# DIP5, Dicarboxylic amino acid permease, Saccharomyces cerevisiae

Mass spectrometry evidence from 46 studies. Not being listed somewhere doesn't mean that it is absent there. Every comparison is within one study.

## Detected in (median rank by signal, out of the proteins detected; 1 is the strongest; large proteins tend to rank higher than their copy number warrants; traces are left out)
cultured cells  no. 1800 of 3800 (32 studies, middle half 1300 to 2200)

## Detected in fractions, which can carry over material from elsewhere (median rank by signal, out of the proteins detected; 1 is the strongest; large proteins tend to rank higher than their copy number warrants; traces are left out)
cultured cells, carbonate-washed membranes  no. 200 of 2900 (1 study)
cultured cells, ER membranes, Elo3 immunoisolation  no. 280 of 2100 (1 study)
cultured cells, vacuoles  no. 430 of 2100 (1 study)
cultured cells, 12,000 g pellet  no. 580 of 3600 (1 study)
cultured cells, crude membranes  no. 570 of 3500 (1 study)
cultured cells, ER membranes, Rtn1 immunoisolation  no. 420 of 1600 (1 study)
cultured cells, 24,000 g pellet  no. 670 of 3400 (1 study)
cultured cells, vacuolar membrane  no. 700 of 2600 (1 study)
cultured cells, 6,000 g pellet  no. 930 of 4000 (1 study)
cultured cells, nucleus  no. 940 of 3400 (1 study)

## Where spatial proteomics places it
plasma membrane  yeast cells

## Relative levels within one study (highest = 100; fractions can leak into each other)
fractions of cultured cells: carbonate-washed membranes 100, ER membranes, Rtn1 immunoisolation 96, crude membranes 47, whole 19
fractions of cultured cells: 12,000 g pellet 100, 6,000 g pellet 77, 24,000 g pellet 70, 3,000 g pellet 46, down to 78,000 g pellet 16

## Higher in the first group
nitrogen limitation (C/N 30) vs carbon limitation, in Saccharomyces cerevisiae chemostat cultures at dilution rate 0.2 per hour: 12-fold (n=2)
nitrogen limitation (C/N 50) vs carbon limitation, in Saccharomyces cerevisiae chemostat cultures at dilution rate 0.2 per hour: 14-fold (n=2)
nitrogen limitation (C/N 115) vs carbon limitation, in Saccharomyces cerevisiae chemostat cultures at dilution rate 0.2 per hour: 13-fold (n=2)
oleate vs glucose as carbon source, in whole cells of Saccharomyces cerevisiae strain BY4741: quantified only in oleate (n=4)

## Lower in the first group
tunicamycin (4 h) vs untreated, in wild-type Saccharomyces cerevisiae cells grown in SCD medium: 5.1-fold (n=4)
tunicamycin (4 h) vs untreated, in rpn4 deletion cells, in wild-type Saccharomyces cerevisiae cells grown in SCD medium: 3-fold (n=4)
Zeocin vs untreated, in wild-type cells, in chromatin fraction of alpha-factor G1-arrested Saccharomyces cerevisiae cells: 1.8-fold (n=3)
atg13 deletion vs wild type, both under nitrogen starvation, in Saccharomyces cerevisiae W303-derived yeast cells: 3.1-fold (n=3)
atg13 pho81 double deletion vs wild type, both under nitrogen starvation, in Saccharomyces cerevisiae W303-derived yeast cells: 2.3-fold (n=3)
desiccated and rehydrated soluble fraction vs total lysate, in clarified lysate of Saccharomyces cerevisiae BY4742 cells from log-phase culture: 2.9-fold (n=3)
8 mM DTT (2 h) vs untreated, in whole-cell homogenate of Saccharomyces cerevisiae (strain SSY122) cells grown in SCD medium: 1.6-fold (n=3)
2 ug/ml tunicamycin (3 h) vs untreated, in whole-cell homogenate of Saccharomyces cerevisiae (strain SSY122) cells grown in SCD medium: 5-fold (n=3)
PSD1 overexpression import stress vs no stress, in whole-cell lysates of W303 yeast expressing V5-Pdr3: 1.7-fold (n=3)
glucose starvation in SC medium for 1 h vs exponential growth in glucose medium, in haploid Saccharomyces cerevisiae cells grown in SCD medium: 1.8-fold (n=4)
glucose starvation in SC medium for 20 h vs exponential growth in glucose medium, in haploid Saccharomyces cerevisiae cells grown in SCD medium: 2.4-fold (n=4)
prior heat shock vs no heat shock, 1 h glucose starvation with antimycin A, in haploid Saccharomyces cerevisiae cells grown in SCD medium: 2.8-fold (n=4)

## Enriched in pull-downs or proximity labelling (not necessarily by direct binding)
eGFP-Atg8 pull-down (wild-type Ede1) vs untagged control, in anti-GFP pull-downs from rapamycin-treated Saccharomyces cerevisiae cells: 12-fold (n=4)
Mcm4-GFP pull-down vs untagged control, both untreated, in GFP-trap pull-downs from Saccharomyces cerevisiae W303 cells: 2.3-fold (n=4)
Mcm4-GFP pull-down vs untagged control, both with MMS, in GFP-trap pull-downs from Saccharomyces cerevisiae W303 cells: 2.9-fold (n=3)
microcystin-LR beads (rapamycin-treated cells) vs empty beads, in pull-downs from Saccharomyces cerevisiae cell lysates: 3-fold (n=3)
intermembrane space APEX vs no APEX, wild type, in streptavidin pull-downs of biotinylated proteins from isolated mitochondria of Saccharomyces cerevisiae: quantified only in WT IMS-APEX (n=4)

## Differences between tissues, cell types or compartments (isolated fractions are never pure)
pellet vs supernatant fraction, unstressed, in high-speed sedimentation fractions of cross-linked lysate of Saccharomyces cerevisiae cells expressing Myc-tagged Tpk3: quantified only in pellet unstressed (n=3)
Elo3-isolated ER membranes vs whole cell lysate, in Saccharomyces cerevisiae cells expressing Elo3 bait grown in SCD complete medium: 15-fold higher (n=3)
Rtn1-isolated ER membranes vs whole cell lysate, in Saccharomyces cerevisiae cells expressing Rtn1 bait grown in SCD complete medium: 14-fold higher (n=3)

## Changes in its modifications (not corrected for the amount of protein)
S11 phosphorylation (P53388): rapamycin for 1 h vs untreated, in npr1 deletion cells, in Saccharomyces cerevisiae cells grown in synthetic dextrose complete medium: 4.5-fold higher (n=3)
S13 phosphorylation (P53388): rapamycin for 1 h vs untreated, in npr1 deletion cells, in Saccharomyces cerevisiae cells grown in synthetic dextrose complete medium: 3.9-fold higher (n=3)
S13 phosphorylation (P53388): starvation vs exponential growth, in Saccharomyces cerevisiae BY4741 cells: 19-fold lower (n=2)
S17 phosphorylation (P53388): rapamycin for 1 h vs untreated, in npr1 deletion cells, in Saccharomyces cerevisiae cells grown in synthetic dextrose complete medium: 9.6-fold higher (n=3)
S17 phosphorylation (P53388): starvation vs exponential growth, in Saccharomyces cerevisiae BY4741 cells: 37-fold lower (n=2)
S18 phosphorylation (P53388): rapamycin for 1 h vs untreated, in npr1 deletion cells, in Saccharomyces cerevisiae cells grown in synthetic dextrose complete medium: 2.9-fold higher (n=3)
S19 phosphorylation (P53388): rapamycin for 1 h vs untreated, in npr1 deletion cells, in Saccharomyces cerevisiae cells grown in synthetic dextrose complete medium: 2.7-fold higher (n=3)
S22 phosphorylation (P53388): rapamycin for 1 h vs untreated, in npr1 deletion cells, in Saccharomyces cerevisiae cells grown in synthetic dextrose complete medium: 2.3-fold higher (n=3)
S22 phosphorylation (P53388): PKA inhibitor vs untreated, in exponential growth, in Saccharomyces cerevisiae cells grown in SD medium: 3.7-fold lower (n=3)
S22 phosphorylation (P53388): 8 days of starvation vs exponential growth, both untreated, in Saccharomyces cerevisiae cells grown in SD medium: quantified only in exponential untreated (n=3)
S22 phosphorylation (P53388): starvation vs exponential growth, in Saccharomyces cerevisiae BY4741 cells: 140-fold lower (n=2)
S69 phosphorylation (P53388): starvation vs exponential growth, in Saccharomyces cerevisiae BY4741 cells: quantified only in Exponential (n=2)
T10 phosphorylation (P53388): rapamycin for 1 h vs untreated, in npr1 deletion cells, in Saccharomyces cerevisiae cells grown in synthetic dextrose complete medium: 3.4-fold higher (n=3)
T12 phosphorylation (P53388): rapamycin for 1 h vs untreated, in npr1 deletion cells, in Saccharomyces cerevisiae cells grown in synthetic dextrose complete medium: 3.6-fold higher (n=3)